# RpL21 Large ribosomal subunit protein eL21, Drosophila melanogaster

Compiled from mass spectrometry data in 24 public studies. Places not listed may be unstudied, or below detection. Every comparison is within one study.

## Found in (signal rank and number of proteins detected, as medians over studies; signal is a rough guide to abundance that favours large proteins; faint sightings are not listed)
- testis | rank 56 of 5700 (1 study)
- prepupa | rank 120 of 6900 (1 study)
- S2R+ cells | rank 220 of 4200 (1 study)
- S2 cells | rank 120 of 1400 (1 study)
- larva | rank 250 of 5100 (2 studies, 120 to 370)
- embryo | rank 150 of 1600 (1 study)
- S2 cells (Drosophila melanogaster with Cricket paralysis virus) | rank 110 of 750 (2 studies, 83 to 140)
- male accessory gland | rank 170 of 1500 (1 study)
- whole body | rank 260 of 3100 (3 studies, 200 to 370)
- head | rank 450 of 5300 (3 studies, 140 to 570)
- flight muscle | rank 320 of 2200 (1 study)
- female reproductive tract | rank 380 of 1700 (1 study)
- midgut | rank 540 of 1400 (3 studies, 230 to 830)
- trachea | rank 390 of 700 (1 study)

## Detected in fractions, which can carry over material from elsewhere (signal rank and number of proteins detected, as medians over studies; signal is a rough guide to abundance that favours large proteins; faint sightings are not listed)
- L2-4 cells, cytoplasm | rank 22 of 3300 (1 study)
- L2-4 cells, final pellet | rank 27 of 3300 (1 study)
- L2-4 cells, membranes | rank 34 of 3900 (1 study)
- L2-4 cells, soluble nuclear extract | rank 45 of 3800 (1 study)
- embryo, nuclear matrix | rank 33 of 1300 (1 study)
- L2-4 cells, chromatin | rank 63 of 3400 (1 study)
- embryo, nucleus | rank 66 of 3600 (1 study)
- S2 cells, lipid droplets | rank 93 of 4100 (1 study)
- Kc167 cells, nucleus | rank 180 of 3600 (1 study)
- brain, mitochondria | rank 490 of 2000 (1 study)

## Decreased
- intestines of adult Drosophila melanogaster; lgl mutant vs wild type, at 6 h: 2.1x (n=3)